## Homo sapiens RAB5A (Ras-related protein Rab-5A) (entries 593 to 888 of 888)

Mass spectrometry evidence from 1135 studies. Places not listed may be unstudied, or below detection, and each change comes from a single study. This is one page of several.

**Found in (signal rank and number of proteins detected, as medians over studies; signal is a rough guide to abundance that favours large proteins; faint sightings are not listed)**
KG-1a cells | no. 3000 of 6000 (1 study)
U1 cells (Homo sapiens with Human immunodeficiency virus 1) | no. 3200 of 6400 (1 study)
ECRF24 cells | no. 2300 of 3300 (1 study)
cervical squamous cell carcinoma cells | no. 3200 of 6300 (1 study)
urothelial tumor cells | no. 2400 of 3700 (1 study)
SIG-M5 cells | no. 3000 of 5800 (1 study)
PLB-985 cells | no. 3100 of 5900 (1 study)
MKL-1 cells (Homo sapiens with Merkel cell polyomavirus) | no. 2500 of 3900 (1 study)
endothelial cells | no. 2600 of 4300 (1 study)
dental pulp stem cells | no. 2600 of 4400 (1 study)
NLF cells | no. 2400 of 3600 (1 study)
neuroblastoma cells | no. 2500 of 3800 (1 study)
HCT-15 cells | no. 3100 of 5900 (2 studies, 1900 to 4300)
A549 cells (Homo sapiens with Simian adenovirus Y25 with Severe acute respiratory syndrome coronavirus 2) | no. 3200 of 6400 (1 study)
KM12L4a cells | no. 3100 of 5600 (1 study)
bone marrow plasma cells | no. 2600 of 3900 (1 study)
Kasumi-1 cells | no. 3000 of 5200 (2 studies, 2500 to 3400)
HLE-B3 cells | no. 2800 of 4600 (1 study)
OCI-AML2 cells | no. 3000 of 5200 (2 studies, 2500 to 3500)
BeWo b30 cells | no. 2600 of 4000 (1 study)
RPTEC/TERT1 cells | no. 2600 of 4000 (1 study)
BT-549 cells | no. 3200 of 5900 (4 studies, 420 to 4400)
MD55A3 cells | no. 3600 of 7700 (1 study)
kidney tubular epithelial cells | no. 4000 of 9200 (1 study)
A549-ACE2 cells (Homo sapiens with Severe acute respiratory syndrome coronavirus 2) | no. 3100 of 5700 (3 studies, 2400 to 3600)
THP-1 cells (Homo sapiens with Semliki Forest virus) | no. 2900 of 4900 (1 study)
HFFF-TERT fibroblasts (Homo sapiens with Human betaherpesvirus 5) | no. 3500 of 7000 (2 studies, 3400 to 3600)
KG-1 cells | no. 3300 of 6000 (1 study)
RKO cells | no. 3100 of 5600 (6 studies, 1700 to 4200)
bladder cancer cell lines | no. 3000 of 4900 (1 study)
HepAD38 cells | no. 2800 of 4400 (1 study)
soleus muscle | no. 2900 of 4700 (2 studies, 2200 to 3700)
KM12 cells | no. 3200 of 5500 (2 studies, 2400 to 4000)
N/TERT keratinocytes | no. 3000 of 4700 (1 study)
A549-ACE2 cells | no. 3300 of 5700 (3 studies, 2500 to 3400)
Capan-2 cells | no. 3000 of 4900 (1 study)
LS180 cells | no. 4500 of 11000 (1 study)
skull | no. 3100 of 5100 (1 study)
OPM-2 cells | no. 3900 of 8100 (1 study)
SET-2 cells | no. 3400 of 5900 (1 study)
vertebra | no. 3300 of 5700 (1 study)
K029A cells | no. 3600 of 6600 (1 study)
SCaBER cells | no. 3200 of 5400 (1 study)
stem cell-derived islets | no. 3000 of 4700 (1 study)
HPAF-II cells | no. 3100 of 4900 (1 study)
SCC13 cells | no. 2900 of 4400 (1 study)
THP-1 macrophages (Homo sapiens with Vaccinia virus) | no. 3800 of 7200 (1 study)
1321N1 cells | no. 4600 of 11000 (1 study)
MM6 cells | no. 3400 of 5900 (1 study)
LNCaP AI cells | no. 3700 of 6700 (1 study)
skin-derived mast cells | no. 2800 of 4100 (1 study)
fibroblasts (Homo sapiens with Murine respirovirus) | no. 3800 of 7300 (1 study)
A-498 cells | no. 3900 of 7400 (1 study)
UT-7 cells | no. 3400 of 5900 (1 study)
SK-N-SH cells (Homo sapiens with Severe acute respiratory syndrome coronavirus 2) | no. 3100 of 4600 (1 study)
acute myeloid leukemia cells | no. 2900 of 4300 (1 study)
LP-1 cells | no. 4100 of 8100 (1 study)
trophoblast stem cells | no. 3000 of 4400 (1 study)
HEL92.1.7 cells | no. 3500 of 5800 (1 study)
ERα-CALUX cells | no. 3200 of 4700 (1 study)
GSC456 glioblastoma stem cells | no. 3900 of 7000 (1 study)
EOL-1 cells | no. 3600 of 5900 (1 study)
JeKo-1 cells | no. 3500 of 5500 (1 study)
OCI-AML5 cells | no. 3700 of 5900 (1 study)
A549-hACE2 cells (Homo sapiens with Severe acute respiratory syndrome coronavirus 2) | no. 3900 of 6700 (1 study)
fibroblasts (Homo sapiens with Human betaherpesvirus 5) | no. 4000 of 6900 (1 study)
RS4;11 cells | no. 3700 of 5800 (1 study)
A549-hACE2 cells | no. 3900 of 6700 (1 study)
CD4+CCR6+ T cells | no. 3400 of 5000 (1 study)
osteosarcoma cells | no. 4100 of 7100 (1 study)
pleura | no. 3600 of 5500 (1 study)
SD-1 cells | no. 3700 of 5700 (1 study)
SK-MEL-28 cells | no. 5100 of 11000 (1 study)
ME-1 cells | no. 3700 of 5800 (1 study)
SKM-1 cells | no. 3800 of 6000 (1 study)
PNT1A cells | no. 3600 of 5300 (1 study)
A549-ACE2 cells (Homo sapiens with Severe acute respiratory syndrome-related coronavirus) | no. 3700 of 5700 (1 study)
TEX cells | no. 4100 of 6800 (1 study)
ovarian clear cell carcinoma cells | no. 3900 of 6100 (1 study)
mesangial cells | no. 4300 of 6800 (1 study)
GAMG cells | no. 4300 of 7000 (2 studies, 4000 to 4600)
iPSC-derived retinal pigment epithelium | no. 4500 of 7600 (1 study)
OV81.2 cells | no. 4500 of 7200 (1 study)
CD34+ hematopoietic stem/progenitor cells | no. 4500 of 7000 (1 study)
OCI-Ly1 cells | no. 5000 of 7900 (1 study)
RC-K8 cells | no. 5100 of 7800 (1 study)
D283 Med cells | no. 5600 of 9600 (1 study)
Ewing sarcoma cells | no. 4900 of 7300 (1 study)

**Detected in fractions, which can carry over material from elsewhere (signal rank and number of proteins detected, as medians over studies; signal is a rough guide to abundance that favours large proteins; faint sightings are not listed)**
induced pluripotent stem cells, mitochondria-enriched membranes | no. 110 of 3300 (1 study)
THP-1 macrophages, lipid droplets | no. 93 of 1600 (1 study)
P493-6 cells, membranes | no. 140 of 2700 (1 study)
HEK293T cells, REEP5-positive ER membrane vesicles | no. 170 of 3700 (1 study)
vascular smooth muscle cells, extracellular vesicles | no. 200 of 3900 (1 study)
HEK293T cells, lysosomes | no. 210 of 2700 (1 study)
A549 cells, late endosomes (Homo sapiens with Influenza A virus) | no. 350 of 7200 (1 study)
myoblasts, membranes | no. 240 of 3000 (1 study)
engineered vascular tissue, ECM-enriched extract (guanidine) | no. 410 of 7800 (1 study)
HEK293T cells, microsomes | no. 370 of 6400 (1 study)
SUM159PT cells, lipid droplets | no. 120 of 620 (1 study)
A549 cells, early endosomes (Homo sapiens with Influenza A virus) | no. 420 of 7400 (1 study)
C91/PL cells, virions (Homo sapiens with Human T-lymphotropic virus 1) | no. 230 of 2100 (1 study)
engineered vascular tissue, soluble extract | no. 460 of 8100 (1 study)
MRC-5 cells, membranes | no. 230 of 1800 (2 studies, 210 to 240)
IMR-90 cells, soluble fraction | no. 460 of 7100 (1 study)
ARPE-19 cells, late endosomes | no. 270 of 2400 (1 study)
HEK293T cells, SEC61b-positive ER membrane vesicles | no. 230 of 1700 (1 study)
brain white matter, myelin | no. 450 of 4600 (1 study)
umbilical vein endothelial cells, mitochondria (Homo sapiens with Acinetobacter baumannii) | no. 340 of 2600 (1 study)
HEK293 cells, mitochondria | no. 590 of 7000 (2 studies, 480 to 700)
amniotic fluid, extracellular vesicles | no. 420 of 3400 (3 studies, 250 to 530)
ARPE-19 cells, early endosomes | no. 380 of 2600 (1 study)
urine, extracellular vesicles | no. 310 of 1600 (4 studies, 190 to 620)
foreskin fibroblasts, cytoplasm | no. 640 of 5900 (1 study)
rhabdomyosarcoma cells, membranes | no. 600 of 4500 (1 study)
BJ fibroblasts, protein aggregates | no. 350 of 1500 (1 study)
nasal epithelial cells, mucus | no. 580 of 4000 (1 study)
neuroblastoma xenograft, plasma membrane | no. 610 of 4300 (1 study)
white matter, extracellular vesicles | no. 560 of 3500 (1 study)
bronchial epithelial cells, mucus | no. 600 of 4000 (1 study)
ARPE-19 cells, extracellular vesicles | no. 410 of 1700 (1 study)
middle frontal gyrus, membranes | no. 410 of 1700 (1 study)
SHEP21N cells, membranes | no. 620 of 3200 (1 study)
umbilical vein endothelial cells, mitochondria | no. 590 of 2900 (1 study)
NGP cells, plasma membrane | no. 830 of 5500 (1 study)
apoptotic bodies, extracellular vesicles | no. 540 of 2200 (1 study)
fibroblasts, mitochondria-enriched membranes | no. 630 of 3100 (1 study)
lung adenocarcinoma cell lines, membranes | no. 540 of 2200 (1 study)
HUVEC, extracellular matrix deposit | no. 480 of 1700 (1 study)
K562 cells, mitochondria insoluble fraction | no. 610 of 2700 (1 study)
IMR-5 cells, plasma membrane | no. 790 of 4500 (1 study)
virions (Zaire ebolavirus with Homo sapiens) | no. 690 of 3300 (1 study)
Ewing sarcoma xenograft tumors, plasma membrane (Homo sapiens with Mus musculus) | no. 520 of 1800 (1 study)
iPSC-derived astrocytes, extracellular vesicles | no. 780 of 3600 (1 study)
NCCIT cells, membranes | no. 750 of 3400 (1 study)
iPSC-derived astrocytes, extracellular vesicles (Homo sapiens with JC polyomavirus) | no. 780 of 3600 (1 study)
HEK293T cells, mitochondria | no. 710 of 2800 (2 studies, 680 to 750)
naive pluripotent stem cells, chromatin | no. 1000 of 5600 (1 study)
HEK293F cells, microsomes | no. 820 of 3500 (1 study)
MM.1S cells, cell surface | no. 760 of 2900 (1 study)
IMR-90 cells, insoluble fraction | no. 1300 of 7300 (1 study)
plasma cells, cell surface | no. 920 of 3500 (1 study)
NB-EBC1 cells, plasma membrane | no. 1100 of 5000 (1 study)
U2OS cells, mitochondria-enriched membranes | no. 1000 of 3900 (1 study)
glioblastoma cells, mitochondria-associated membranes | no. 1400 of 7500 (1 study)
angular gyrus, sarkosyl-insoluble fraction | no. 1100 of 4000 (1 study)
Jurkat cells, extracellular vesicles | no. 1000 of 3600 (1 study)
HEK293F cells, cytoplasm | no. 1400 of 5700 (1 study)
SH-SY5Y cells, plasma membrane | no. 1300 of 4600 (1 study)
iPSC-derived cardiac fibroblast matrix, decellularized extracellular matrix | no. 1500 of 5700 (1 study)
fibroblasts, organelles (Homo sapiens with Murine respirovirus) | no. 1900 of 6700 (1 study)
fibroblasts, organelles | no. 2000 of 6700 (1 study)

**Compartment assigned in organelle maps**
endoplasmic reticulum (UniProt gives cell membrane and early endosome membrane) | THP-1 cells, A549 cells
plasma membrane | fibroblasts, U2OS cells

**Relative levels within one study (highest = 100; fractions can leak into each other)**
LCC2 cells 100, MCF7 cells 89, SK-BR-3 cells 79, HCC1954 cells 77, down to HCC1569 cells 51
induced pluripotent stem cells 100, RKO cells 51, HT-29 cells 41
NB4 cells 100, HL-60 cells 99, ML-2 cells 93, Mono-Mac-6 cells 91, down to MM1 cells 46
COR-L24 cells 100, SU.86.86 cells 83, TT cells 64, KYSE-270 cells 44
fractions of trophectoderm stem cells: extracellular vesicles 100, nanovesicles 46, whole 39
SK-MEL-2 cells 100, BLM cells 99, MCF7 cells 95, NCI-H1975 cells 79, down to A431 cells 40
U266 cells extracellular vesicles 100, MM.1S cells extracellular vesicles 39, H929 cells extracellular vesicles 32
SW1990 cells 100, AsPC-1 cells 93, HPAC cells 76, Panc 10.05 cells 69, down to PANC-1 cells 32
SNU-182 cells 100, PLC/PRF/5 cells 98, HuH-1 cells 91, HepG2 cells 86, down to PH5CH-LTm cells 39
bone marrow reticulocytes 100, reticulocytes 31
MDA-MB-231 cells 100, BT-549 cells 59, MCF10A cells 49
fractions of HEK293T cells: REEP5-positive ER membrane vesicles 100, microsomes 40, whole 25
fractions of HEK293T cells: SEC61b-positive ER membrane vesicles 100, microsomes 36, whole 17
fractions of MDA-MB-231 cells: small extracellular vesicles 100, large extracellular vesicles 48, blebbisomes 48, motile vesicles 39

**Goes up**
human 22Rv1 prostate cancer cells vs human RWPE-1 benign prostate epithelial cells; 22Rv1 prostate cancer cells vs benign RWPE-1 cells, both in MEM: 2.1x (n=3)
primary B cells isolated from human peripheral blood and cultured; EBV infection (4 days) vs uninfected: 1.7x (n=3)
primary B cells isolated from human peripheral blood and cultured; EBV infection (7 days) vs uninfected: 1.5x (n=3)
primary B cells isolated from human peripheral blood and cultured; EBV infection (14 days) vs uninfected: 1.8x (n=3)
primary B cells isolated from human peripheral blood and cultured; EBV infection (28 days) vs uninfected: 1.8x (n=3)
chromatin fraction of human BLaER1 cells; 24 h after induction vs uninduced, both DMSO vehicle: 2.3x (n=3)
concentrated conditioned medium of human bone marrow-derived multipotent stromal cells cultured in serum-free medium; CHIR99021 vs untreated: 2x (n=4)
human bone marrow reticulocytes vs human circulating reticulocytes isolated from peripheral blood; bone marrow (immature) reticulocytes vs circulating reticulocytes: 3.1x (n=4)
human cerebral organoids derived from stem cells; day 25 vs day 0 of differentiation: 1.4x (n=4)
human cerebral organoids derived from stem cells; day 43 vs day 0 of differentiation: 1.9x (n=4)
human cerebral organoids derived from stem cells; day 70 vs day 0 of differentiation: 2.2x (n=4)
human cerebral organoids derived from stem cells; day 120 vs day 0 of differentiation: 2.6x (n=4)
10-week cortical organoids differentiated from human induced pluripotent stem cells vs human induced pluripotent stem cells (UCLiOO017-A-1 line); cortical organoids (IDMA medium) vs undifferentiated iPSCs: 4.8x (n=3)
cultured human cells (FamC set); Torin plus ATR inhibitor vs Torin alone: 1.4x (n=4)
cultured human cells; FBL knockdown vs scrambled control, 96 h: 1.5x (n=3)
pan-cytokeratin-positive keratinocytes laser-microdissected from FFPE skin biopsies of people; toxic epidermal necrolysis vs healthy skin: 1.5x (n=5)
patient-derived GNS166 glioma stem cells cultured as adherent neural stem cell cultures; 5 µM FRB44 vs untreated: 2.5x (n=4)
patient-derived GNS166 glioma stem cells cultured as adherent neural stem cell cultures; 5 µM FRB56 vs untreated: 2.5x (n=4)
extracellular vesicles from human HEK-293T cells; TSPAN3 overexpression vs CD63 overexpression: 1.6x (n=3)
lysosomes purified from human HEK293T cells; LYSET knockout vs wild type: 1.6x (n=3)
human Huh7.5 hepatoma cells transduced with lentivirus; dengue virus 2 infection vs mock, in empty-vector control cells: 1.9x (n=5)
proliferative early-passage human IMR90 lung fibroblasts; hydrogen peroxide (2 h, lysed 24 h later) vs untreated: 1.5x (n=3)
human hiPSC-derived Ngn2-induced neurons vs human hiPSCs; Ngn2-induced neurons (18 days) vs hiPSCs: 85x (n=2)
human iPSC-derived cells carrying doxycycline-inducible NGN2, cultured feeder-free; day 14 of neuronal induction vs undifferentiated iPSCs: 1.5x (n=3)
human induced pluripotent stem cells differentiated into keratinocytes in culture; day 17 of differentiation vs day 0: 1.6x (n=5)
macrophages differentiated from human induced pluripotent stem cells; IFNγ plus LPS vs IL-4 (48 h): 1.5x (n=3)
human KOLF2.1J iPSCs differentiated into neurons in culture; day 10 of neuronal differentiation vs undifferentiated iPSCs: 1.6x (n=5)
human KOLF2.1J iPSCs differentiated into neurons in culture; day 14 of neuronal differentiation vs undifferentiated iPSCs: 1.7x (n=5)
human KOLF2.1J iPSCs differentiated into neurons in culture; day 21 of neuronal differentiation vs undifferentiated iPSCs: 1.7x (n=5)
human KOLF2.1J iPSCs differentiated into neurons in culture; day 28 of neuronal differentiation vs undifferentiated iPSCs: 1.9x (n=5)
human Ff-I01 iPSCs differentiated into hepatocyte-like cells in 2D culture; day 13 of differentiation vs day 0 iPSCs: 1.3x (n=3)
human Ff-I01 iPSCs differentiated into hepatocyte-like cells in 2D culture; day 17 of differentiation vs day 0 iPSCs: 2.2x (n=2)
human Ff-I01 iPSCs differentiated into hepatocyte-like cells in 2D culture; day 21 of differentiation vs day 0 iPSCs: 1.6x (n=3)
lysosomes isolated by Lyso-IP from human K562 CRISPRi cells (total lysosomal extract); ATP6V1E1 knockdown vs non-targeting control: 1.5x (n=3)
human K562 chronic myeloid leukemia cells and their imatinib-resistant derivative ImR; imatinib-resistant ImR vs parental K562, both drug-free: 1.5x (n=4)
adjacent non-tumour kidney tissue from patients with chromophobe renal cell carcinoma; chromophobe renal cell carcinoma tumour vs adjacent healthy kidney tissue: 2x (n=10)
liver tissue of hepatocellular carcinoma patients; hepatocellular carcinoma tumor vs matched adjacent non-tumor tissue: 1.6x (n=8)
human LNCaP cells grown in charcoal-stripped serum medium; 10 nM R1881 vs ethanol vehicle: 2.1x (n=3)
human LUHMES cells differentiated towards neurons in culture; day 15 of differentiation vs day 0, wild type: 3x (n=3)
human MCF10A cells; TGF-β1 (10 days) vs untreated: 1.4x (n=2)
human MCF7 breast cancer cells; long-term estrogen-deprived (LTED) vs parental, both serum-starved and unstimulated: 2.1x (n=3)
human MCF7 breast cancer cells; long-term estrogen-deprived (LTED) cells in their own estrogen-free medium vs parental cells in normal medium: 1.7x (n=3)
human MCF7 breast cancer cells; long-term estrogen deprivation vs parental regular medium: 1.9x (n=3)
human MDA-MB-231 breast cancer cells; NEDD4 siRNA knockdown vs control siRNA: 1.3x (n=3)
human MDA-MB-231 breast cancer cells; palbociclib (7 days) vs DMSO, in serum-containing medium: 1.4x (n=2)
human MDA-MB-231 breast cancer cells vs human MCF-10A breast epithelial cells; MDA-MB-231 triple-negative breast cancer cells vs non-tumorigenic MCF-10A cells: 2x (n=9)
WHO grade I meningioma tumour tissue from patients; formalin-fixed paraffin-embedded vs fresh frozen preservation: 1.7x (n=8)
extracellular vesicles secreted by human MOLM-14 acute myeloid leukemia cells; 100 nM crenolanib vs DMSO control: 1.4x (n=3)
extracellular vesicles secreted by human MOLM-14 acute myeloid leukemia cells; 10 nM crenolanib plus 50 nM HPI-1 vs DMSO control: 1.4x (n=3)
human OMM2.5 uveal melanoma cells expressing Cas9 with a doxycycline-inducible CDS2 sgRNA; doxycycline-induced CDS2 knockout vs DMSO vehicle: 1.5x (n=3)
human PaTu-8902 pancreatic cancer cells; 500 nM brequinar (7 days) vs DMSO: 1.4x (n=3)
human PC3 prostate cancer cells vs human RWPE-1 benign prostate epithelial cells; PC3 prostate cancer cells vs benign RWPE-1 cells, both in MEM: 2.2x (n=3)
human RC-K8 lymphoma cell clones; ZNF217 knockout vs wild type: 1.5x (n=4)
human RD-ES Ewing sarcoma cells with doxycycline-inducible EWSR1-FLI1 shRNA; doxycycline-induced EWSR1-FLI1 knockdown vs untreated: 1.5x (n=3)
human ReNcell neural stem cells differentiated into neurons; day 8 vs day 0 of neuronal induction, 2D culture: 2.1x (n=2)
human ReNcell neural stem cells differentiated into neurons; day 18 vs day 0 of neuronal induction, 2D culture: 2.1x (n=2)
human ReNcell neural stem cells differentiated into neurons; day 8 vs day 0 of neuronal induction, 3D culture: 1.8x (n=2)
human ReNcell neural stem cells differentiated into neurons; day 18 vs day 0 of neuronal induction, 3D culture: 2.1x (n=2)
human SW1222 colorectal cancer cells; hypoxia vs normoxia, both at pH 6.4: 1.6x (n=3)
intact dorsal forebrain-enriched telencephalic organoids grown from human H9 embryonic stem cells; day 60 vs day 40: 1.4x (n=3)
human THP-1 cells; Semliki Forest virus infection vs mock: 2.6x (n=4)
culture supernatant of human THP-1 cells; TNF plus cycloheximide (4 h) vs before treatment: quantified only in 4 h (n=4)
culture supernatant of human THP-1 cells; TNF plus cycloheximide (24 h) vs before treatment: quantified only in 24 h (n=4)
human THP-1 monocytic cells; 40 nM bis-HTE-dd-cGAMP for 18 h vs untreated: 1.5x (n=4)
PMA-differentiated human THP-1 macrophages vs human THP-1 cells; PMA-differentiated M0 macrophages vs undifferentiated THP-1 monocytes: 1.5x (n=3)
small extracellular vesicles from human triple-negative breast cancer cells; chloroquine vs untreated: 1.4x (n=3)
extracellular vesicles from human U266 multiple myeloma cells vs extracellular vesicles from human MM.1s multiple myeloma cells; U266 EVs vs MM.1s EVs: 2.5x (n=3)

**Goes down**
human A1847 ovarian cancer cells; dBET6-resistant vs parental: 1.6x (n=4)
human A549 lung carcinoma cells; 4 Gy ionizing radiation vs unirradiated, both control siRNA: 1.7x (n=3)
human A549 lung carcinoma cells; PRDX6 knockdown vs control siRNA, both with 4 Gy ionizing radiation: 2.4x (n=3)
human CRL-1620 brain cancer cells; Plasmax vs DMEM culture medium: quantified only in DMEM (n=3)
human CRL-1620 brain cancer cells; Plasmax vs EMEM culture medium: quantified only in EMEM (n=3)
embryoid bodies differentiated from human hi12 iPSCs vs human hi12 induced pluripotent stem cells; embryoid bodies vs iPSCs: 1.4x (n=3)
esophageal biopsies from humans; Barrett's esophagus vs normal esophagus: 2.6x (n=5)
human induced pluripotent stem cells undergoing hepatogenic differentiation; day 12 of HC3X differentiation vs day 0 undifferentiated: 1.8x (n=4)
human induced pluripotent stem cells undergoing hepatogenic differentiation; day 20 of HC3X differentiation vs day 0 undifferentiated: 1.9x (n=4)
human HT-29 colorectal adenocarcinoma cells; 50 µM mitragynine (24 h) vs DMSO vehicle: quantified only in vehicle control (n=5)
H9 human embryonic stem cells differentiating into induced neurons by NGN2 induction; day 1 vs day 0 of neuronal differentiation: 1.4x (n=2)
H9 human embryonic stem cells differentiating into induced neurons by NGN2 induction; day 2 vs day 0 of neuronal differentiation: 1.8x (n=2)
H9 human embryonic stem cells differentiating into induced neurons by NGN2 induction; day 4 vs day 0 of neuronal differentiation: 2x (n=2)
H9 human embryonic stem cells differentiating into induced neurons by NGN2 induction; day 6 vs day 0 of neuronal differentiation: 1.8x (n=2); this study has 3 more such comparisons
infrarenal abdominal aorta tissue from human adults; aneurysm tissue without thrombus vs control aorta: 2.2x (n=5)
human induced pluripotent stem cells differentiated into keratinocytes in culture; passage 0 vs day 17 of differentiation: 1.7x (n=5)
human NGN3-inducible iPSC-derived neurons (NGN3m line) differentiated in culture; day 3 vs day 0 of doxycycline-induced NGN3 differentiation: 1.8x (n=3)
immortalized human KM155C25 skeletal muscle satellite cells; differentiation day 4 (96 h) vs proliferating myoblasts (day -1): 1.4x (n=3)
immortalized human skeletal muscle cells (7304.1 line) in differentiation medium vs immortalized human skeletal muscle cells (7304.1 line) in proliferation medium; differentiation medium vs proliferation medium: 1.6x (n=3)

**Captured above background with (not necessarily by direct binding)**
streptavidin pull-downs from human cultured cells expressing BirA*-Flag fusions; PHB2-BirA*-Flag pull-down vs BirA*-Flag alone: 5.2x (n=3)
anti-FLAG pull-downs from human HEK293 cells; FLAG-ACAD11 pull-down vs empty vector control pull-down: 3.1x (n=5)
streptavidin pull-downs of miniTurbo proximity labelling in human Flp-In T-REx 293 cells; RIPK2-miniTurbo pull-down vs GFP-miniTurbo, both DMSO: 2.6x (n=3)
anti-FLAG pull-downs from mitochondria of human HEK293T cells; TOMM22-FLAG pull-down vs empty vector pull-down: 2.2x (n=4)
anti-FLAG pull-downs from mitochondria of human HEK293T cells; TOMM22-FLAG pull-down vs empty vector pull-down, both after tBu-PhoX crosslinking: 5.4x (n=5)
anti-p53 (DO1) RIME pull-downs from nuclei of human HepG2 cells; p53 pull-down vs IgG control, in starvation medium: quantified only in p53 starvation (n=3)
RNA-binding protein pull-downs from human Jurkat T cells co-incubated with EVs from RBE cells; EV RNA-tagged pull-down vs control, 3 h co-incubation: 5.1x (n=3)
StcE E447D mucin pull-downs from human K562 leukemia cell lysate vs human K562 leukemia cell lysate; StcE E447D pull-down vs unenriched lysate: 19x (n=3)
streptavidin pull-downs of biotinylated proteins from human MRC-5/hTERT lung fibroblasts expressing TurboID fusions; STAT1-TurboID vs TurboID-GFP, no IFN-α2: 27x (n=3)
streptavidin pull-downs of biotinylated proteins from human MRC-5/hTERT lung fibroblasts expressing TurboID fusions; STAT1-TurboID vs TurboID-GFP, both with IFN-α2 for 120 min: 43x (n=3)
biotinylated peptide pull-downs from human OE19 cell lysate; FGFR2 PRM peptide pull-down vs scrambled peptide pull-down: 2.1x (n=3, technical repeats)
StcE E447D mucin pull-downs from human SK-BR-3 breast cancer cell lysate vs human SK-BR-3 breast cancer cell lysate; StcE E447D pull-down vs unenriched lysate: 28x (n=3)
streptavidin pull-downs of biotinylated proteins from human U87-MG cells expressing doxycycline-induced MX2 constructs with TurboID; MX2-TurboID fusion vs TurboID released from MX2 (T2A control), no interferon: quantified only in MX2 -IFN (n=4)

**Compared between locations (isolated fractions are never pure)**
guanidine-HCl extracts of thoracic aortic aneurysm tissue from patients; heparin cation exchange peak vs protein extract: 14x higher (n=4)
archival FFPE triple-negative breast cancer tissue, laser-microdissected cellular neighborhoods; immune-enriched vs tumor-enriched cellular neighborhood: 2.1x higher (n=4)
Homo sapiens; cultured fibroblasts vs cultured keratinocytes: 2.3x lower (n=5)
conditioned medium of human DiFi colorectal cancer cells; supermeres vs extracellular vesicle pellet, 2D culture: quantified only in EV pellet 2D (n=3)
conditioned medium of human DiFi colorectal cancer cells grown in a 3D hollow-fiber bioreactor; non-vesicular fraction vs small EVs: quantified only in Small EVs (n=4)
Homo sapiens; fibroblasts vs embryonic stem cells: 1.5x lower (n=3)
Homo sapiens foreskin fibroblasts; nuclear vs cytoplasmic fraction, mock-infected: 4.1x lower (n=3)
Homo sapiens HEK293F cells; nuclear fraction vs cytoplasmic fraction: 2.2x lower (n=4)
human HEK293T cells expressing cleavable epitope-tagged REEP5; microsomes vs cell lysate: 1.4x higher (n=3)
human HEK293T cells expressing cleavable epitope-tagged SEC61b; microsomes vs cell lysate: 2x higher (n=3)
Homo sapiens; HepG2 cells vs PH5CH hepatocytes: 1.6x higher (n=3)
Homo sapiens; HT-29 cells vs iPSCs: 2.4x lower (n=3)
Homo sapiens; Huh-7 Lunet hepatoma cells vs HEK293 cells: 1.8x higher (n=4)
Homo sapiens; hiPS cells vs HEK293 cells, both carrying inducible KRAB-dCas9: 5.5x higher (n=3)
Homo sapiens iPSC-derived cortical neurons; neurites vs somata, wild-type ZNF804A: 2.2x higher (n=5)
extracellular vesicles from conditioned medium of human Jurkat cells; 100,000 g pellet vs 10,000 g pellet: 1.5x higher (n=3)
extracellular vesicles from human MDA-MB-231 breast cancer cells; MoVes vs small EVs: 2.5x lower (n=3)
Homo sapiens; monocytes vs CD8+ T cells: 2.4x higher (n=4)
Homo sapiens; islets vs exocrine tissue, non-pregnant: 1.6x higher (n=6)
Homo sapiens; RKO cells vs iPSCs: 2x lower (n=3)
Homo sapiens; skull vs pelvis: 1.8x higher (n=15)
human SW480 colorectal cancer cells; small extracellular vesicles vs cell lysate: 4.1x higher (n=3)
human SW480 colorectal cancer cells; large extracellular vesicles vs cell lysate: 3.3x higher (n=3)
human SW620 colorectal cancer cells; small extracellular vesicles vs cell lysate: 3.9x higher (n=3)
human SW620 colorectal cancer cells; large extracellular vesicles vs cell lysate: 3.3x higher (n=3)
Homo sapiens trophectoderm stem cells; extracellular vesicles vs whole cell lysate: 2.7x higher (n=6)

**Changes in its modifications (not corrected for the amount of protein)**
S193 phosphorylation (P20339): human BL-2 Burkitt lymphoma cells; 30 min anti-IgM stimulation vs unstimulated, both with DMSO solvent: 2.5x higher (n=2)
S193 phosphorylation (P20339): human RPE-1 retinal pigment epithelial cells; DYRK1A(WT)-SFB overexpression vs parental: 1.5x higher (n=4)
S193 phosphorylation (P20339): human RPE-1 retinal pigment epithelial cells; kinase-dead DYRK1A(K188R)-SFB vs wild-type DYRK1A-SFB overexpression: 1.6x lower (n=4)
S29 phosphorylation (P20339): human HaCaT cells; 10% serum (10 min) vs untreated: 5.3x higher (n=4)